Macaca mulatta OPCML – Opioid binding protein/cell adhesion molecule like

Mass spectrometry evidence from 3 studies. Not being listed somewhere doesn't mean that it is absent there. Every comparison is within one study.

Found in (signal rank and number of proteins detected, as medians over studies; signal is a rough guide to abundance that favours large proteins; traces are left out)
* supramarginal gyrus — #260 of 6200 (1 study)
* frontal pole — #280 of 6000 (1 study)
* superior temporal gyrus — #310 of 6000 (1 study)
* hippocampus — #310 of 5800 (1 study)
* cerebrospinal fluid — #140 of 750 (1 study)
* hypothalamus — #500 of 6100 (1 study)
* dorsolateral prefrontal cortex — #340 of 1100 (1 study)
* primary visual cortex — #490 of 1200 (1 study)
* entorhinal cortex — #520 of 1300 (1 study)